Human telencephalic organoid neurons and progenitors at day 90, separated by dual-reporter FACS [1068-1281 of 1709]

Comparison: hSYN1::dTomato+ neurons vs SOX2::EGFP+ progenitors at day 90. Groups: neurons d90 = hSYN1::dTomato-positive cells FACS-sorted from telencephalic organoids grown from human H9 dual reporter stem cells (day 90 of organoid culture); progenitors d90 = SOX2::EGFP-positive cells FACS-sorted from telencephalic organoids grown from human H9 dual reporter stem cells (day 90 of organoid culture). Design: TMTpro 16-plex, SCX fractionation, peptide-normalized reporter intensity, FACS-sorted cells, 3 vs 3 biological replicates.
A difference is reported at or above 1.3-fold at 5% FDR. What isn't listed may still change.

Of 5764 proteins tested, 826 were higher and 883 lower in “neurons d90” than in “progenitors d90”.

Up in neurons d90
RAP2A (Ras-related protein Rap-2a): 1.4-fold, 3/3 agree; WBP2 (WW domain-binding protein 2): 1.4-fold, 3/3 agree; SIRT2 (NAD-dependent protein deacetylase sirtuin-2): 1.4-fold, 3/3 agree; NDUFS6 (NADH dehydrogenase [ubiquinone] iron-sulfur protein 6, mitochondrial): 1.4-fold, 3/3 agree; SIGMAR1 (Sigma non-opioid intracellular receptor 1): 1.4-fold, 3/3 agree; HECTD4 (Probable E3 ubiquitin-protein ligase HECTD4): 1.4-fold, 3/3 agree; UQCRQ (Cytochrome b-c1 complex subunit 8): 1.4-fold, 3/3 agree; SLC12A9 (Solute carrier family 12 member 9): 1.4-fold, 3/3 agree; IDH3G (Isocitrate dehydrogenase [NAD] subunit gamma, mitochondrial): 1.4-fold, 3/3 agree; EARS2 (Nondiscriminating glutamyl-tRNA synthetase EARS2, mitochondrial): 1.4-fold, 3/3 agree; UQCRB (Cytochrome b-c1 complex subunit 7): 1.4-fold, 3/3 agree; NDUFA2 (NADH dehydrogenase [ubiquinone] 1 alpha subcomplex subunit 2): 1.4-fold, 3/3 agree; ATP2C1 (Calcium-transporting ATPase type 2C member 1): 1.4-fold, 3/3 agree; PPCS (Phosphopantothenate--cysteine ligase): 1.4-fold, 3/3 agree; PDHA1 (Pyruvate dehydrogenase E1 component subunit alpha, somatic form, mitochondrial): 1.4-fold, 3/3 agree; NOL4 (Nucleolar protein 4): 1.4-fold, 3/3 agree; SAT2 (Thialysine N-epsilon-acetyltransferase): 1.4-fold, 3/3 agree; PFDN4 (Prefoldin subunit 4): 1.4-fold, 3/3 agree; MRPL15 (Large ribosomal subunit protein uL15m): 1.4-fold, 3/3 agree; CYC1 (Cytochrome c1, heme protein, mitochondrial): 1.4-fold, 3/3 agree; RAB3D (Ras-related protein Rab-3D): 1.4-fold, 3/3 agree; RPP25 (Ribonuclease P protein subunit p25): 1.4-fold, 3/3 agree; DLGAP1 (Disks large-associated protein 1): 1.4-fold, 3/3 agree; UCHL5 (Ubiquitin carboxyl-terminal hydrolase isozyme L5): 1.4-fold, 3/3 agree; KXD1 (KxDL motif-containing protein 1): 1.4-fold, 3/3 agree.
MICAL3 ([F-actin]-monooxygenase MICAL3): 1.4-fold, 3/3 agree; NDUFS2 (NADH dehydrogenase [ubiquinone] iron-sulfur protein 2, mitochondrial): 1.4-fold, 3/3 agree; CCT7 (T-complex protein 1 subunit eta): 1.4-fold, 3/3 agree; ARMC10 (Armadillo repeat-containing protein 10): 1.4-fold, 3/3 agree; DOCK4 (Dedicator of cytokinesis protein 4): 1.4-fold, 3/3 agree; YBX1 (Y-box-binding protein 1): 1.4-fold, 3/3 agree; PDXDC1 (Pyridoxal-dependent decarboxylase domain-containing protein 1): 1.4-fold, 3/3 agree; UQCRH (Cytochrome b-c1 complex subunit 6, mitochondrial): 1.4-fold, 3/3 agree; TMEM65 (Transmembrane protein 65): 1.4-fold, 3/3 agree; FMNL2 (Formin-like protein 2): 1.4-fold, 3/3 agree; DLST (Dihydrolipoyllysine-residue succinyltransferase component of 2-oxoglutarate dehydrogenase complex, mitochondrial): 1.4-fold, 3/3 agree; AASDHPPT (L-aminoadipate-semialdehyde dehydrogenase-phosphopantetheinyl transferase): 1.4-fold, 3/3 agree; AKT3 (RAC-gamma serine/threonine-protein kinase): 1.4-fold, 3/3 agree; FYTTD1 (UAP56-interacting factor): 1.4-fold, 3/3 agree; FAM107B (Protein FAM107B): 1.4-fold, 3/3 agree; BORCS5 (BLOC-1-related complex subunit 5): 1.4-fold, 3/3 agree; SYT1 (Synaptotagmin-1): 1.4-fold, 3/3 agree; TIMM21 (Mitochondrial import inner membrane translocase subunit Tim21): 1.4-fold, 3/3 agree; BMI1 (Polycomb complex protein BMI-1): 1.4-fold, 3/3 agree; STK32C (Serine/threonine-protein kinase 32C): 1.4-fold, 3/3 agree; ETHE1 (Persulfide dioxygenase ETHE1, mitochondrial): 1.4-fold, 3/3 agree; TM9SF2 (Transmembrane 9 superfamily member 2): 1.4-fold, 3/3 agree; RAPGEF2 (Rap guanine nucleotide exchange factor 2): 1.4-fold, 3/3 agree; YWHAH (14-3-3 protein eta): 1.4-fold, 3/3 agree; TIMM10B (Mitochondrial import inner membrane translocase subunit Tim10 B): 1.4-fold, 3/3 agree.
SMIM13 (Small integral membrane protein 13): 1.4-fold, 3/3 agree; ATP6V0D1 (V-type proton ATPase subunit d 1): 1.4-fold, 3/3 agree; EVI5L (EVI5-like protein): 1.4-fold, 3/3 agree; PACS1 (Phosphofurin acidic cluster sorting protein 1): 1.4-fold, 3/3 agree; SC5D (Lathosterol oxidase): 1.4-fold, 3/3 agree; GAA (Lysosomal alpha-glucosidase): 1.4-fold, 3/3 agree; NDUFS3 (NADH dehydrogenase [ubiquinone] iron-sulfur protein 3, mitochondrial): 1.4-fold, 3/3 agree; HEXIM1 (Protein HEXIM1): 1.4-fold, 3/3 agree; VPS29 (Vacuolar protein sorting-associated protein 29): 1.4-fold, 3/3 agree; CERS6 (Ceramide synthase 6): 1.4-fold, 3/3 agree; GBA2 (Non-lysosomal glucosylceramidase): 1.4-fold, 3/3 agree; MIEN1 (Migration and invasion enhancer 1): 1.4-fold, 3/3 agree; ATP5PO (ATP synthase peripheral stalk subunit OSCP, mitochondrial): 1.4-fold, 3/3 agree; NDUFC2 (NADH dehydrogenase [ubiquinone] 1 subunit C2): 1.4-fold, 3/3 agree; SLC35E1 (Solute carrier family 35 member E1): 1.4-fold, 3/3 agree; COQ3 (Ubiquinone biosynthesis O-methyltransferase, mitochondrial): 1.4-fold, 3/3 agree; TOMM40 (Mitochondrial import receptor subunit TOM40 homolog): 1.4-fold, 3/3 agree; RNMT (mRNA cap guanine-N(7) methyltransferase): 1.4-fold, 3/3 agree; KIAA1549 (UPF0606 protein KIAA1549): 1.4-fold, 3/3 agree; SEPTIN6 (Septin-6): 1.4-fold, 3/3 agree; PAK3 (Serine/threonine-protein kinase PAK 3): 1.4-fold, 3/3 agree; NEUROD6 (Neurogenic differentiation factor 6): 1.4-fold, 3/3 agree; CCT8 (T-complex protein 1 subunit theta): 1.4-fold, 3/3 agree; INPP5F (Phosphatidylinositide phosphatase SAC2): 1.4-fold, 3/3 agree; ACBD3 (Golgi resident protein GCP60): 1.4-fold, 3/3 agree.
TEX2 (Testis-expressed protein 2): 1.4-fold, 3/3 agree; CPE (Carboxypeptidase E): 1.4-fold, 3/3 agree; ERC1 (ELKS/Rab6-interacting/CAST family member 1): 1.4-fold, 3/3 agree; MRPS2 (Small ribosomal subunit protein uS2m): 1.4-fold, 3/3 agree; CARD19 (Caspase recruitment domain-containing protein 19): 1.4-fold, 3/3 agree; TIMM10 (Mitochondrial import inner membrane translocase subunit Tim10): 1.4-fold, 3/3 agree; CNTN1 (Contactin-1): 1.4-fold, 3/3 agree; VAPB (Vesicle-associated membrane protein-associated protein B/C): 1.4-fold, 3/3 agree; HSD17B10 (3-hydroxyacyl-CoA dehydrogenase type-2): 1.4-fold, 3/3 agree; ARMC1 (Armadillo repeat-containing protein 1): 1.4-fold, 3/3 agree; LYPLA2 (Acyl-protein thioesterase 2): 1.4-fold, 3/3 agree; HID1 (Protein HID1): 1.4-fold, 3/3 agree; MACO1 (Macoilin): 1.4-fold, 3/3 agree; ZNF512B (Zinc finger protein 512B): 1.4-fold, 3/3 agree; RAB2B (Ras-related protein Rab-2B): 1.4-fold, 3/3 agree; UQCRFS1 (Cytochrome b-c1 complex subunit Rieske, mitochondrial): 1.4-fold, 3/3 agree; FXR2 (RNA-binding protein FXR2): 1.4-fold, 3/3 agree; MROH1 (Maestro heat-like repeat-containing protein family member 1): 1.4-fold, 3/3 agree; MRPL1 (Large ribosomal subunit protein uL1m): 1.4-fold, 3/3 agree; PPDPF (Pancreatic progenitor cell differentiation and proliferation factor): 1.4-fold, 3/3 agree; AMER2 (APC membrane recruitment protein 2): 1.4-fold, 3/3 agree; PRPF40B (Pre-mRNA-processing factor 40 homolog B): 1.4-fold, 3/3 agree; MRPS25 (Small ribosomal subunit protein mS25): 1.4-fold, 3/3 agree; PSME4 (Proteasome activator complex subunit 4): 1.4-fold, 3/3 agree; DNM1L (Dynamin-1-like protein): 1.4-fold, 3/3 agree.
PLGRKT (Plasminogen receptor (KT)): 1.4-fold, 3/3 agree; SDHA (Succinate dehydrogenase [ubiquinone] flavoprotein subunit, mitochondrial): 1.4-fold, 3/3 agree; MRPS11 (Small ribosomal subunit protein uS11m): 1.4-fold, 3/3 agree; TACC2 (Transforming acidic coiled-coil-containing protein 2): 1.4-fold, 3/3 agree; NKRF (NF-kappa-B-repressing factor): 1.4-fold, 3/3 agree; LONP1 (Lon protease homolog, mitochondrial): 1.4-fold, 3/3 agree; PCP4 (Calmodulin regulator protein PCP4): 1.4-fold, 3/3 agree.

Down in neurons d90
CDK4 (Cyclin-dependent kinase 4): 1.5-fold, 3/3 agree; SUV39H2 (Histone-lysine N-methyltransferase SUV39H2): 1.5-fold, 3/3 agree; TUBGCP2 (Gamma-tubulin complex component 2): 1.5-fold, 3/3 agree; PGM3 (Phosphoacetylglucosamine mutase): 1.5-fold, 3/3 agree; NFKB2 (Nuclear factor NF-kappa-B p100 subunit): 1.5-fold, 3/3 agree; NT5DC1 (5'-nucleotidase domain-containing protein 1): 1.5-fold, 3/3 agree; MAPK14 (Mitogen-activated protein kinase 14): 1.5-fold, 3/3 agree; NUB1 (NEDD8 ultimate buster 1): 1.5-fold, 3/3 agree; PSPH (Phosphoserine phosphatase): 1.5-fold, 3/3 agree; SRSF6 (Serine/arginine-rich splicing factor 6): 1.5-fold, 3/3 agree; FER (Tyrosine-protein kinase Fer): 1.5-fold, 3/3 agree; LLGL1 (Lethal(2) giant larvae protein homolog 1): 1.5-fold, 3/3 agree; MSH2 (DNA mismatch repair protein Msh2): 1.5-fold, 3/3 agree; VCL (Vinculin): 1.5-fold, 3/3 agree; MAGED2 (Melanoma-associated antigen D2): 1.5-fold, 3/3 agree; FLNB (Filamin-B): 1.5-fold, 3/3 agree; FAM120A (Constitutive coactivator of PPAR-gamma-like protein 1): 1.5-fold, 3/3 agree; SELENOO (Protein adenylyltransferase SelO, mitochondrial): 1.5-fold, 3/3 agree; AK6 (Adenylate kinase isoenzyme 6): 1.5-fold, 3/3 agree; SEPTIN11 (Septin-11): 1.5-fold, 3/3 agree; SH3GLB1 (Endophilin-B1): 1.5-fold, 3/3 agree; CDKAL1 (Threonylcarbamoyladenosine tRNA methylthiotransferase): 1.5-fold, 3/3 agree; CRYAA (Alpha-crystallin A chain): 1.5-fold, 3/3 agree; ISYNA1 (Inositol-3-phosphate synthase 1): 1.5-fold, 3/3 agree; CEP135 (Centrosomal protein of 135 kDa): 1.5-fold, 3/3 agree.
UMPS (Uridine 5'-monophosphate synthase): 1.5-fold, 3/3 agree; MAP4 (Microtubule-associated protein 4): 1.5-fold, 3/3 agree; CIAO2A (Cytosolic iron-sulfur assembly component 2A): 1.5-fold, 3/3 agree; MTFR1 (Mitochondrial fission regulator 1): 1.5-fold, 3/3 agree; HMGN2 (Non-histone chromosomal protein HMG-17): 1.5-fold, 3/3 agree; MRE11 (Double-strand break repair protein MRE11): 1.5-fold, 3/3 agree; SRA1 (Steroid receptor RNA activator 1): 1.5-fold, 3/3 agree; CAPN2 (Calpain-2 catalytic subunit): 1.5-fold, 3/3 agree; LIN54 (Protein lin-54 homolog): 1.5-fold, 3/3 agree; DST (Dystonin): 1.5-fold, 3/3 agree; KDM3B (Lysine-specific demethylase 3B): 1.5-fold, 3/3 agree; LBR (Delta(14)-sterol reductase LBR): 1.5-fold, 3/3 agree; AFG2B (ATPase family gene 2 protein homolog B): 1.5-fold, 3/3 agree; SMARCAL1 (SWI/SNF-related matrix-associated actin-dependent regulator of chromatin subfamily A-like protein 1): 1.5-fold, 3/3 agree; ZNF146 (Zinc finger protein OZF): 1.5-fold, 3/3 agree; NT5C (5'(3')-deoxyribonucleotidase, cytosolic type): 1.5-fold, 3/3 agree; PCBD2 (Pterin-4-alpha-carbinolamine dehydratase 2): 1.5-fold, 3/3 agree; SSNA1 (Microtubule nucleation factor SSNA1): 1.5-fold, 3/3 agree; KPNA2 (Importin subunit alpha-1): 1.5-fold, 3/3 agree; RAD50 (DNA repair protein RAD50): 1.5-fold, 3/3 agree; PSMG1 (Proteasome assembly chaperone 1): 1.5-fold, 3/3 agree; UBR7 (Putative E3 ubiquitin-protein ligase UBR7): 1.5-fold, 3/3 agree; TNC (Tenascin): 1.5-fold, 3/3 agree; SH3PXD2B (SH3 and PX domain-containing protein 2B): 1.5-fold, 3/3 agree; PLEKHA5 (Pleckstrin homology domain-containing family A member 5): 1.5-fold, 3/3 agree.
EPHB2 (Ephrin type-B receptor 2): 1.5-fold, 3/3 agree; WWOX (WW domain-containing oxidoreductase): 1.5-fold, 3/3 agree; CNNM3 (Metal transporter CNNM3): 1.5-fold, 3/3 agree; GKAP1 (G kinase-anchoring protein 1): 1.5-fold, 3/3 agree; APPL2 (DCC-interacting protein 13-beta): 1.5-fold, 3/3 agree; GCLM (Glutamate--cysteine ligase regulatory subunit): 1.5-fold, 3/3 agree; ECI1 (Enoyl-CoA delta isomerase 1, mitochondrial): 1.5-fold, 3/3 agree; ARHGAP17 (Rho GTPase-activating protein 17): 1.5-fold, 3/3 agree; KEAP1 (Kelch-like ECH-associated protein 1): 1.5-fold, 3/3 agree; SELENON (Selenoprotein N): 1.5-fold, 3/3 agree; PKM (Pyruvate kinase PKM): 1.5-fold, 3/3 agree; CUL7 (Cullin-7): 1.5-fold, 3/3 agree; RUFY1 (RUN and FYVE domain-containing protein 1): 1.5-fold, 3/3 agree; CBFA2T2 (Protein CBFA2T2): 1.5-fold, 3/3 agree; XPC (DNA repair protein complementing XP-C cells): 1.5-fold, 3/3 agree; CPS1 (Carbamoyl-phosphate synthase [ammonia], mitochondrial): 1.5-fold, 3/3 agree; MGMT (Methylated-DNA--protein-cysteine methyltransferase): 1.5-fold, 3/3 agree; PLXNB2 (Plexin-B2): 1.5-fold, 3/3 agree; UFC1 (Ubiquitin-fold modifier-conjugating enzyme 1): 1.5-fold, 3/3 agree; SAAL1 (Protein SAAL1): 1.5-fold, 3/3 agree; ZC3HAV1L (Zinc finger CCCH-type antiviral protein 1-like): 1.5-fold, 3/3 agree; PIN4 (Peptidyl-prolyl cis-trans isomerase NIMA-interacting 4): 1.5-fold, 3/3 agree; PPP6R3 (Serine/threonine-protein phosphatase 6 regulatory subunit 3): 1.5-fold, 3/3 agree; AKT2 (RAC-beta serine/threonine-protein kinase): 1.5-fold, 3/3 agree; MSH6 (DNA mismatch repair protein Msh6): 1.5-fold, 3/3 agree.
ARVCF (Splicing regulator ARVCF): 1.5-fold, 3/3 agree; UEVLD (Ubiquitin-conjugating enzyme E2 variant 3): 1.5-fold, 3/3 agree; TWF1 (Twinfilin-1): 1.5-fold, 3/3 agree; MARCKS (Myristoylated alanine-rich C-kinase substrate): 1.5-fold, 3/3 agree; RANBP1 (Ran-specific GTPase-activating protein): 1.5-fold, 3/3 agree; INSM1 (Insulinoma-associated protein 1): 1.5-fold, 3/3 agree; DTYMK (Thymidylate kinase): 1.5-fold, 3/3 agree; RBKS (Ribokinase): 1.5-fold, 3/3 agree; FHL1 (Four and a half LIM domains protein 1): 1.5-fold, 3/3 agree; TUBGCP3 (Gamma-tubulin complex component 3): 1.5-fold, 3/3 agree; CYP2U1 (Cytochrome P450 2U1): 1.5-fold, 3/3 agree; RRBP1 (Ribosome-binding protein 1): 1.5-fold, 3/3 agree; PARVA (Alpha-parvin): 1.5-fold, 3/3 agree; NBN (Nibrin): 1.5-fold, 3/3 agree; PAPOLA (Poly(A) polymerase alpha): 1.5-fold, 3/3 agree; ZNF687 (Zinc finger protein 687): 1.5-fold, 3/3 agree; LDHA (L-lactate dehydrogenase A chain): 1.5-fold, 3/3 agree; CALU (Calumenin): 1.5-fold, 3/3 agree; TMEM263 (Transmembrane protein 263): 1.5-fold, 3/3 agree; DCAF8 (DDB1- and CUL4-associated factor 8): 1.4-fold, 3/3 agree; VWA5A (von Willebrand factor A domain-containing protein 5A): 1.4-fold, 3/3 agree; ADGRG1 (Adhesion G-protein coupled receptor G1): 1.4-fold, 3/3 agree; RNF213 (E3 ubiquitin-protein ligase RNF213): 1.4-fold, 3/3 agree; CCDC25 (Coiled-coil domain-containing protein 25): 1.4-fold, 3/3 agree; CLCC1 (Chloride channel CLIC-like protein 1): 1.4-fold, 3/3 agree.
TRIP10 (Cdc42-interacting protein 4): 1.4-fold, 3/3 agree; IPO5 (Importin-5): 1.4-fold, 3/3 agree; TMA7 (Translation machinery-associated protein 7): 1.4-fold, 3/3 agree; H1-3 (Histone H1.3): 1.4-fold, 3/3 agree; SAP30 (Histone deacetylase complex subunit SAP30): 1.4-fold, 3/3 agree; SPTLC1 (Serine palmitoyltransferase 1): 1.4-fold, 3/3 agree; ARHGEF40 (Rho guanine nucleotide exchange factor 40): 1.4-fold, 3/3 agree.